== Mesd, LRP chaperone MESD, Mus musculus (entries 1 to 184 of 369) ==

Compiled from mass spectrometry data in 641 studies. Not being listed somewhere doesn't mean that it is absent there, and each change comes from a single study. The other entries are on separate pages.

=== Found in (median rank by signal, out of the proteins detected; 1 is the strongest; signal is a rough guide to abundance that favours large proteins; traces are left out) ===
* bone marrow inflammatory monocytes  no. 430 of 6700 (1 study)
* testis  no. 510 of 5500 (8 studies, middle half 380 to 660)
* round spermatids  no. 540 of 6100 (2 studies, 520 to 570)
* hematopoietic progenitor cells  no. 570 of 6600 (1 study)
* cortical astrocytes  no. 640 of 6500 (1 study)
* GT1-7 cells  no. 500 of 3700 (1 study)
* orthotopic ovarian tumor  no. 270 of 930 (1 study)
* nucleus pulposus  no. 580 of 4300 (1 study)
* peritoneal macrophages  no. 740 of 6800 (1 study)
* NSC-34 cells  no. 730 of 6300 (1 study)
* Neuro-2a cells  no. 780 of 6900 (3 studies, 500 to 1300)
* thoracic aorta  no. 840 of 7900 (1 study)
* forebrain excitatory neurons  no. 660 of 4700 (1 study)
* tenocytes  no. 800 of 6200 (1 study)
* J774A.1 cells  no. 810 of 5900 (1 study)
* cultured microglia  no. 900 of 7000 (1 study)
* visceral adipose tissue  no. 860 of 6300 (2 studies, 810 to 900)
* Paneth cells (Mus musculus with Salmonella enterica)  no. 750 of 4600 (1 study)
* N9 microglia  no. 880 of 6300 (1 study)
* pancreatic epithelial cells  no. 850 of 5400 (1 study)
* leukemia stem cells  no. 910 of 6100 (2 studies, 600 to 1200)
* pluripotent stem cells  no. 980 of 7000 (1 study)
* Paneth cells  no. 800 of 4600 (1 study)
* inhibitory forebrain neurons  no. 750 of 3800 (1 study)
* NIH-3T3 cells  no. 820 of 4600 (8 studies, middle half 750 to 1100)
* podocytes  no. 910 of 5500 (2 studies, 780 to 1000)
* hepatoma cells  no. 1100 of 8600 (1 study)
* prostate  no. 690 of 3100 (2 studies, 550 to 830)
* ovary  no. 1000 of 6900 (2 studies, 680 to 1400)
* pancreatic islets  no. 950 of 5700 (6 studies, 670 to 1500)
* aorta  no. 840 of 4400 (3 studies, 500 to 1300)
* spinal cord stem cell cultures  no. 900 of 4900 (1 study)
* gonadal adipose tissue  no. 1000 of 6400 (1 study)
* liver sinusoidal endothelial cells  no. 1100 of 6500 (1 study)
* calvarial osteoblasts  no. 920 of 4800 (1 study)
* T cells  no. 1000 of 6100 (3 studies, 880 to 1800)
* blood basophils  no. 830 of 3700 (1 study)
* large intestine  no. 1200 of 7300 (1 study)
* pancreatic cancer cells  no. 1200 of 7100 (1 study)
* posterior presomitic mesoderm  no. 1200 of 7400 (1 study)
* mesangial cells  no. 850 of 3500 (1 study)
* forebrain  no. 1300 of 7600 (1 study)
* small cell lung cancer cells  no. 1100 of 5700 (1 study)
* lineage-negative bone marrow cells  no. 920 of 4000 (1 study)
* fibroblasts  no. 1200 of 6400 (2 studies, 970 to 1400)
* neocortex  no. 1100 of 5100 (1 study)
* cardiac endothelial cells  no. 680 of 2100 (1 study)
* subcutaneous adipose tissue  no. 1200 of 6200 (2 studies, 1000 to 1300)
* gonadal white adipocytes  no. 1300 of 7600 (1 study)
* splenic red pulp macrophages  no. 1200 of 6400 (1 study)
* anterior presomitic mesoderm  no. 1300 of 7500 (1 study)
* microglia  no. 1200 of 5600 (10 studies, middle half 990 to 1500)
* hippocampal neurons  no. 1300 of 7300 (2 studies, 1100 to 1600)
* somites  no. 1300 of 7500 (1 study)
* BV-2 cells  no. 1200 of 6000 (5 studies, 840 to 2400)
* subcutaneous white adipose tissue  no. 1200 of 6100 (3 studies, 1200 to 1700)
* natural killer cells  no. 1100 of 4600 (2 studies, 710 to 1400)
* cancer-associated fibroblasts  no. 1200 of 5500 (1 study)
* pancreas  no. 1400 of 7400 (2 studies, 1200 to 1500)
* granulosa cells  no. 900 of 3200 (1 study)
* Hoxb8-FL cells  no. 820 of 2600 (1 study)
* Hepa 1-6 cells  no. 1400 of 7800 (1 study)
* dorsal root ganglion  no. 1400 of 7900 (3 studies, 1300 to 1600)
* mast cells  no. 1300 of 6600 (1 study)
* blood progenitor cells  no. 1500 of 8300 (1 study)
* primary myoblasts  no. 1200 of 5000 (2 studies, 990 to 1400)
* forearm bone  no. 1300 of 6400 (1 study)
* lymph node fibroblastic reticular cells  no. 880 of 2800 (1 study)
* glomerulus  no. 1100 of 4200 (5 studies, 1000 to 3000)
* pancreatic cancer organoids  no. 1200 of 5100 (1 study)
* lung fibroblasts  no. 1400 of 7100 (1 study)
* glomeruli  no. 1700 of 9700 (1 study)
* adipose tissue  no. 1400 of 6500 (1 study)
* femur  no. 1400 of 6200 (1 study)
* liver-recruited macrophages  no. 1200 of 4600 (1 study)
* small intestine  no. 1400 of 6000 (2 studies, 760 to 2000)
* astrocytes  no. 1500 of 6800 (2 studies, 1100 to 1800)
* pelvis  no. 1400 of 6100 (1 study)
* brain endothelial cells  no. 1200 of 4300 (5 studies, 820 to 1600)
* E0771 cells  no. 1400 of 6000 (1 study)
* glomerular endothelial cells  no. 1100 of 4000 (1 study)
* spermatogonia  no. 1400 of 5900 (2 studies, 1200 to 1500)
* preMegE bone marrow progenitors  no. 1200 of 4200 (1 study)
* superior mesenteric artery  no. 900 of 2400 (1 study)
* cerebral microvessels  no. 870 of 2300 (1 study)
* naive CD4+ T cells  no. 1200 of 4200 (2 studies)
* RAW264.7 cells  no. 1300 of 5100 (4 studies, 340 to 1700)
* Hoxb8-derived macrophages  no. 1300 of 5100 (2 studies, 860 to 1800)
* epididymal white adipose tissue  no. 1400 of 5500 (4 studies, 1200 to 1400)
* cardiac outflow tract  no. 1500 of 6200 (1 study)
* intestine  no. 1400 of 6000 (4 studies, 1100 to 1800)
* embryo head  no. 1600 of 7400 (1 study)
* muscle stem cells  no. 1400 of 5900 (2 studies, 850 to 2000)
* embryonic stem cells  no. 1300 of 5000 (24 studies, middle half 1100 to 2100)
* immortalized bone marrow-derived macrophages  no. 1300 of 4400 (5 studies, 1000 to 2900)
* kidney tubules  no. 1500 of 6100 (2 studies, 1400 to 1600)
* calvaria  no. 1300 of 4600 (1 study)
* NCU10K cells  no. 1100 of 3600 (1 study)
* BMA3.1A7 cells  no. 1400 of 5500 (1 study)
* embryonic fibroblasts  no. 1300 of 4800 (26 studies, middle half 880 to 1800)
* Hoxb8 progenitor cells  no. 1300 of 4800 (1 study)
* mammary tumor cells  no. 1000 of 2800 (2 studies, 670 to 1400)
* B16 cells  no. 1500 of 5600 (1 study)
* Y1 cells  no. 1100 of 3400 (1 study)
* pulmonary artery smooth muscle cells  no. 920 of 2200 (1 study)
* cerebellum  no. 1500 of 6000 (7 studies, 1100 to 2200)
* neuroblastoma tumor  no. 1800 of 8200 (2 studies, 1500 to 2200)
* macrophages  no. 1500 of 5500 (2 studies, 1200 to 1800)
* head  no. 1500 of 5800 (1 study)
* CGR8 cells  no. 1600 of 6000 (1 study)
* bone marrow  no. 1600 of 6200 (3 studies, 1400 to 2000)
* neural stem cells  no. 1300 of 4000 (3 studies, 1200 to 1600)
* small intestine epithelium  no. 1300 of 4200 (2 studies, 1100 to 1600)
* Ba/F3 cells  no. 1500 of 4900 (3 studies, 1200 to 1900)
* stomach  no. 1800 of 7700 (3 studies, 1500 to 1900)
* C2C12 cells  no. 1600 of 6100 (2 studies, 700 to 2500)
* preCFU-E bone marrow progenitors  no. 1400 of 4400 (1 study)
* AML12 cells  no. 1300 of 4100 (3 studies, 1200 to 1600)
* hepatocytes  no. 1700 of 6600 (3 studies, 920 to 2200)
* paw skin  no. 1700 of 6900 (2 studies, 1500 to 1900)
* IMG microglial cells  no. 1800 of 7700 (2 studies, 1700 to 1900)
* sperm  no. 1400 of 4200 (3 studies, 1300 to 2200)
* spleen  no. 1700 of 6600 (11 studies, middle half 1400 to 2100)
* lens  no. 1200 of 3200 (1 study)
* C2C12 myotubes  no. 1300 of 3700 (4 studies, 610 to 1800)
* pericytes  no. 1500 of 5000 (1 study)
* cortex  no. 1400 of 4600 (2 studies, 1400 to 1500)
* preosteoclasts  no. 1600 of 5600 (1 study)
* hypothalamus  no. 1700 of 6000 (7 studies, 580 to 2400)
* left atrium  no. 1600 of 5300 (2 studies, 1300 to 1800)
* CD4+ T cells  no. 1800 of 7100 (7 studies, 1200 to 2600)
* marginal zone B cells  no. 1500 of 4900 (1 study)
* splenic marginal zone B cells  no. 1500 of 4900 (1 study)
* bEnd.3 cells  no. 1600 of 5300 (2 studies, 1500 to 1600)
* EpH4 cells  no. 920 of 1800 (1 study)
* oocytes and preimplantation embryos  no. 1100 of 2600 (1 study)
* MEF cells  no. 1600 of 5100 (1 study)
* lung  no. 1700 of 5700 (18 studies, middle half 1200 to 1800)
* colon epithelial cells  no. 1500 of 4700 (5 studies, 1100 to 2600)
* Pfa1 cells  no. 1400 of 4100 (1 study)
* mIMCD-3 cells  no. 1600 of 5100 (2 studies, 760 to 2400)
* cardiomyocytes  no. 1700 of 5800 (2 studies, 1400 to 2000)
* bone marrow-derived dendritic cells  no. 1200 of 2900 (2 studies)
* diaphragm  no. 1700 of 6100 (1 study)
* spleen B cells  no. 1700 of 5900 (2 studies, 1200 to 2200)
* LLC cells  no. 1700 of 5500 (1 study)
* CD8+ T cells  no. 1800 of 6600 (13 studies, middle half 1600 to 2200)
* muscle  no. 1300 of 3500 (2 studies, 1200 to 1500)
* thalamus  no. 2100 of 8800 (1 study)
* blastocyst  no. 1500 of 4400 (3 studies, 1000 to 2200)
* trachea  no. 820 of 1300 (1 study)
* skeletal muscle fibers  no. 990 of 1800 (1 study)
* kidney  no. 1700 of 5700 (21 studies, middle half 1500 to 2100)
* kidney glomerulus  no. 2200 of 8800 (1 study)
* intestinal epithelial cells  no. 2000 of 7300 (1 study)
* right atrium  no. 1700 of 5500 (2 studies, 1500 to 2000)
* lung adenocarcinoma cells  no. 1700 of 5500 (1 study)
* reticulocytes  no. 1000 of 1900 (1 study)
* spinal cord neural stem cells  no. 1700 of 5400 (1 study)
* thymus  no. 2100 of 7800 (3 studies, 1400 to 2700)
* CLU177 cells  no. 1500 of 4100 (1 study)
* sciatic nerve  no. 1900 of 6700 (4 studies, 1500 to 2400)
* intestinal organoids  no. 1700 of 5300 (2 studies, 1700 to 1800)
* cultured hippocampal neurons  no. 1600 of 4400 (1 study)
* heart left ventricle  no. 1700 of 4600 (4 studies, 1100 to 2400)
* peritoneal mast cells  no. 1700 of 4700 (1 study)
* embryo  no. 1800 of 5400 (2 studies, 1600 to 2000)
* liver  no. 1700 of 5100 (80 studies, middle half 1400 to 2100)
* oocytes  no. 1500 of 3600 (3 studies, 1100 to 2200)
* soleus muscle  no. 1700 of 4500 (6 studies, 1500 to 2900)
* gastruloids  no. 1800 of 5000 (1 study)
* pre-B cells  no. 1400 of 3000 (2 studies, 680 to 2000)
* kidney medullary cells  no. 1600 of 4200 (1 study)
* bone marrow neutrophils  no. 1600 of 4000 (3 studies, 1200 to 2100)
* muscle satellite cells  no. 1300 of 2700 (1 study)
* cerebral cortex  no. 2000 of 6300 (11 studies, middle half 1900 to 2400)
* cortical neurons  no. 1900 of 5800 (6 studies, 1200 to 2800)
* colon  no. 1700 of 4400 (8 studies, middle half 1300 to 2200)
* Th2 cells  no. 2100 of 7200 (2 studies, 2000 to 2300)
* bone marrow-derived macrophages  no. 2000 of 6100 (9 studies, middle half 1300 to 2200)
* tail tendon  no. 1200 of 2300 (1 study)
* cochlea  no. 990 of 1500 (1 study)
* bone marrow pro/pre-B cells  no. 1700 of 4200 (1 study)
* TtT/GF cells  no. 1100 of 2000 (1 study)